# Salmo salar Glutamate dehydrogenase (LOC100136404)

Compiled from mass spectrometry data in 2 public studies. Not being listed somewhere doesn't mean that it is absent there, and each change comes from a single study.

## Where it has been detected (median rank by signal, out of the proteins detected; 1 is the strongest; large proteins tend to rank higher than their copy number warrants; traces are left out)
foodcrust	#87 of 190 (1 study)
medulla oblongata	#2000 of 9100 (1 study)
optic tectum	#2800 of 9400 (1 study)
cerebellum	#3700 of 9300 (1 study)
pituitary gland	#4700 of 9400 (1 study)
telencephalon	#5800 of 9700 (1 study)